Title: aroL Shikimate kinase 2, Escherichia coli

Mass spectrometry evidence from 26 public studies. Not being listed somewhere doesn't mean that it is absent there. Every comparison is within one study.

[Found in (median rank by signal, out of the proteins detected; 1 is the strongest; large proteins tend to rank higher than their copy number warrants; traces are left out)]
• cultured cells | #1100 of 2000 (21 studies, middle half 920 to 1300)
• cultured cells (Escherichia coli with Escherichia phage hildybeyeler) | #1400 of 2400 (1 study)
• biofilm | #1400 of 2400 (1 study)
• cultured cells (Escherichia coli with Escherichia virus T7) | #1900 of 2700 (1 study)

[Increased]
• Escherichia coli K-12 DH5α cells grown in M9LB medium | early stationary phase vs exponential phase | 2.5× (n=3)

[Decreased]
• Escherichia coli K-12 cells | valine added vs no addition, editing-deficient IleRS | 1.6× (n=4)
• Escherichia coli K-12 cells | norvaline added vs no addition, editing-deficient IleRS | 1.8× (n=4)
• Escherichia coli BW25113 cells grown in M9 minimal medium | glucose plus casamino acids vs glucose only, wild type | 2.2× (n=3)
• Escherichia coli BW25113 cells grown in M9 minimal medium | glucose plus casamino acids vs glucose only, argR deletion | 1.7× (n=3)
• Escherichia coli cells grown in M9 minimal medium | glucose plus casamino acids vs glucose only, strain LY177 | 1.6× (n=3)
• soluble fraction of E. coli delta metC cells grown in minimal medium to stationary phase | Resc4 expression vs natural metC expression | 3.5× (n=3)